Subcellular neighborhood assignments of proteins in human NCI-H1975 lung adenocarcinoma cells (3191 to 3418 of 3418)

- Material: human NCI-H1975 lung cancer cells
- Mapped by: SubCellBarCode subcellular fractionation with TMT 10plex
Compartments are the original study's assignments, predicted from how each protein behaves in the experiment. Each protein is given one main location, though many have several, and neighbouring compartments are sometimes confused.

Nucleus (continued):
Zinc fingers and homeoboxes protein 3 (ZHX3); Zinc finger protein interacting with ribonucleoprotein K (ZIK1); Zinc finger protein with KRAB and SCAN domains 2 (ZKSCAN2); Zinc finger protein with KRAB and SCAN domains 4 (ZKSCAN4); Zinc finger matrin-type protein 3 (ZMAT3); Zinc finger MIZ domain-containing protein 1 (ZMIZ1); Zinc finger MIZ domain-containing protein 2 (ZMIZ2); Zinc finger MYM-type protein 2 (ZMYM2); Zinc finger MYM-type protein 3 (ZMYM3); Zinc finger MYM-type protein 4 (ZMYM4); Zinc finger MYND domain-containing protein 11 (ZMYND11); Zinc finger protein 100 (ZNF100); Zinc finger protein 101 (ZNF101); Zinc finger protein 106 (ZNF106); Zinc finger protein 107 (ZNF107); Zinc finger protein 112 (ZNF112); Zinc finger protein 114 (ZNF114); Zinc finger protein 117 (ZNF117); Zinc finger protein 12 (ZNF12); Zinc finger protein 121 (ZNF121); Zinc finger protein 124 (ZNF124); Zinc finger protein 131 (ZNF131); Zinc finger protein 134 (ZNF134); Zinc finger protein 136 (ZNF136); Zinc finger protein 14 (ZNF14); Zinc finger protein 140 (ZNF140).
Zinc finger protein 141 (ZNF141); Zinc finger protein 143 (ZNF143); Zinc finger protein OZF (ZNF146); Zinc finger protein 160 (ZNF160); Zinc finger protein 165 (ZNF165); Zinc finger protein 169 (ZNF169); Zinc finger protein 174 (ZNF174); Zinc finger protein 175 (ZNF175); Zinc finger protein 182 (ZNF182); Zinc finger protein 184 (ZNF184); Zinc finger protein 185 (ZNF185): UniProt's location: cytoplasm and cytoskeleton; Zinc finger protein 195 (ZNF195); Zinc finger protein 2 (ZNF2); Zinc finger protein 20 (ZNF20); Zinc finger protein 200 (ZNF200); Zinc finger protein 202 (ZNF202); Transcriptional repressor RHIT (ZNF205); BUB3-interacting and GLEBS motif-containing protein ZNF207 (ZNF207); Zinc finger protein 211 (ZNF211); Zinc finger protein 213 (ZNF213); Zinc finger protein 217 (ZNF217); Zinc finger protein 22 (ZNF22); Zinc finger protein 235 (ZNF235); Zinc finger protein 239 (ZNF239); Zinc finger protein 24 (ZNF24); Zinc finger protein 250 (ZNF250).
Zinc finger protein 253 (ZNF253); Zinc finger protein 254 (ZNF254); Zinc finger protein 256 (ZNF256); Zinc finger protein 263 (ZNF263); Zinc finger protein 264 (ZNF264); Zinc finger protein 268 (ZNF268); Neurotrophin receptor-interacting factor homolog (ZNF274); Zinc finger protein 275 (ZNF275); Zinc finger protein 276 (ZNF276); Zinc finger protein 277 (ZNF277); Zinc finger protein 28 (ZNF28); Zinc finger protein 280D (ZNF280D); Zinc finger protein 292 (ZNF292); Zinc finger protein 3 (ZNF3); Zinc finger protein 302 (ZNF302); Zinc finger protein 304 (ZNF304); Zinc finger protein 316 (ZNF316); Zinc finger protein 318 (ZNF318); Zinc finger protein 32 (ZNF32); Zinc finger protein 320 (ZNF320); Zinc finger protein 324A (ZNF324); DBIRD complex subunit ZNF326 (ZNF326); Zinc finger protein 329 (ZNF329); Zinc finger protein 331 (ZNF331); Zinc finger protein 335 (ZNF335); Zinc finger protein 341 (ZNF341).
Zinc finger protein 346 (ZNF346); Zinc finger protein 350 (ZNF350); Zinc finger protein 354A (ZNF354A); Zinc finger protein 354B (ZNF354B); Zinc finger protein 358 (ZNF358); Zinc finger protein 385A (ZNF385A); Zinc finger protein 397 (ZNF397); Zinc finger protein 398 (ZNF398); Zinc finger protein 407 (ZNF407); Zinc finger protein 408 (ZNF408); Zinc finger protein 410 (ZNF410); Zinc finger protein 414 (ZNF414); Zinc finger protein 416 (ZNF416); Zinc finger protein 426 (ZNF426); Zinc finger protein 430 (ZNF430); Zinc finger protein 431 (ZNF431); Zinc finger protein 436 (ZNF436); Zinc finger protein 446 (ZNF446); Zinc finger protein 449 (ZNF449); Zinc finger protein 45 (ZNF45); E3 SUMO-protein ligase ZNF451 (ZNF451); Zinc finger protein 460 (ZNF460); Zinc finger protein 462 (ZNF462); Zinc finger protein 467 (ZNF467); Zinc finger protein 468 (ZNF468); Zinc finger protein 480 (ZNF480).
Zinc finger protein 483 (ZNF483); Zinc finger protein 484 (ZNF484); Zinc finger protein 485 (ZNF485); Zinc finger protein 486 (ZNF486); Zinc finger protein 490 (ZNF490); Zinc finger protein 497 (ZNF497); Zinc finger protein 506 (ZNF506); Zinc finger protein 510 (ZNF510); Zinc finger protein 511 (ZNF511); Zinc finger protein 512 (ZNF512); Zinc finger protein 516 (ZNF516); Zinc finger protein 544 (ZNF544); Zinc finger protein 548 (ZNF548); Zinc finger protein 549 (ZNF549); Zinc finger protein 550 (ZNF550); Zinc finger protein 551 (ZNF551); Zinc finger protein 556 (ZNF556); Zinc finger protein 557 (ZNF557); Zinc finger protein 561 (ZNF561); Zinc finger protein 562 (ZNF562); Zinc finger protein 563 (ZNF563); Zinc finger protein 564 (ZNF564); Zinc finger protein 567 (ZNF567); Zinc finger protein 57 (ZNF57); Zinc finger protein 574 (ZNF574); Zinc finger protein 578 (ZNF578).
Zinc finger protein 579 (ZNF579); Zinc finger protein 581 (ZNF581); Zinc finger protein 583 (ZNF583); Zinc finger protein 586 (ZNF586); Zinc finger protein 592 (ZNF592); Zinc finger protein 593 (ZNF593); Zinc finger protein 597 (ZNF597); E3 ubiquitin-protein ligase ZNF598 (ZNF598): UniProt's location: cytoplasm and cytosol; Zinc finger protein 606 (ZNF606); Zinc finger protein 608 (ZNF608); Zinc finger protein 609 (ZNF609); Zinc finger protein 611 (ZNF611); Zinc finger protein 613 (ZNF613); Zinc finger protein 614 (ZNF614); Zinc finger protein 618 (ZNF618); Cytoplasmic 60S subunit biogenesis factor ZNF622 (ZNF622); Zinc finger protein 626 (ZNF626); Zinc finger protein 627 (ZNF627); Zinc finger protein 628 (ZNF628); Zinc finger protein 629 (ZNF629); Zinc finger protein 638 (ZNF638); Zinc finger protein 639 (ZNF639); Zinc finger protein 649 (ZNF649); Zinc finger protein 652 (ZNF652); Zinc finger protein 653 (ZNF653); Zinc finger protein 654 (ZNF654).
Zinc finger protein 655 (ZNF655); Zinc finger protein 66 (ZNF66); Zinc finger protein 664 (ZNF664); Zinc finger protein 667 (ZNF667); Zinc finger protein 668 (ZNF668); Zinc finger protein 669 (ZNF669); Zinc finger protein 670 (ZNF670); Zinc finger protein 672 (ZNF672); Zinc finger protein 675 (ZNF675); Zinc finger protein 682 (ZNF682); Zinc finger protein 688 (ZNF688); Transcriptional regulator SEHBP (ZNF689); Zinc finger protein 69 (ZNF69); Zinc finger protein 691 (ZNF691); Zinc finger protein 7 (ZNF7); Zinc finger protein 70 (ZNF70); Zinc finger protein 701 (ZNF701); Zinc finger protein 703 (ZNF703); Zinc finger protein 714 (ZNF714); Putative zinc finger protein 730 (ZNF730); Zinc finger protein 736 (ZNF736); Zinc finger protein 737 (ZNF737); Zinc finger protein 738 (ZNF738); Zinc finger protein 746 (ZNF746); Zinc finger protein 749 (ZNF749); Zinc finger protein 76 (ZNF76).
Zinc finger protein 761 (ZNF761); Zinc finger protein 765 (ZNF765); Zinc finger protein 766 (ZNF766); Zinc finger protein 768 (ZNF768); Zinc finger protein 77 (ZNF77); Zinc finger protein 770 (ZNF770); Zinc finger protein 771 (ZNF771); Zinc finger protein 776 (ZNF776); Zinc finger protein 784 (ZNF784); Zinc finger protein 787 (ZNF787); Zinc finger protein 8 (ZNF8); Zinc finger protein 800 (ZNF800); Zinc finger protein 805 (ZNF805); Zinc finger protein 813 (ZNF813); Zinc finger protein 816 (ZNF816); Zinc finger protein 823 (ZNF823); Zinc finger protein 827 (ZNF827); Zinc finger protein 83 (ZNF83); Zinc finger protein 830 (ZNF830); Zinc finger protein 837 (ZNF837); Zinc finger protein 84 (ZNF84); Zinc finger protein 844 (ZNF844); Zinc finger protein 845 (ZNF845); Zinc finger protein 85 (ZNF85); Zinc finger protein 850 (ZNF850); Zinc finger protein 852 (ZNF852).
Zinc finger protein 878 (ZNF878); Zinc finger protein 888 (ZNF888); Zinc finger protein 90 (ZNF90); Zinc finger protein 91 (ZNF91); Zinc finger protein 93 (ZNF93); Zinc finger HIT domain-containing protein 1 (ZNHIT1); Box C/D snoRNA protein 1 (ZNHIT6); Zinc finger Ran-binding domain-containing protein 2 (ZRANB2); DNA annealing helicase and endonuclease ZRANB3 (ZRANB3); U2 small nuclear ribonucleoprotein auxiliary factor 35 kDa subunit-related protein 2 (ZRSR2); Zinc finger and SCAN domain-containing protein 18 (ZSCAN18); Zinc finger and SCAN domain-containing protein 20 (ZSCAN20); Zinc finger and SCAN domain-containing protein 21 (ZSCAN21); Zinc finger and SCAN domain-containing protein 22 (ZSCAN22); Zinc finger and SCAN domain-containing protein 29 (ZSCAN29); Zinc finger and SCAN domain-containing protein 31 (ZSCAN31); Zinc finger and SCAN domain-containing protein 5A (ZSCAN5A); Uncharacterized protein ZSWIM9 (ZSWIM9); Zinc finger protein ZXDC (ZXDC); ZZ-type zinc finger-containing protein 3 (ZZZ3).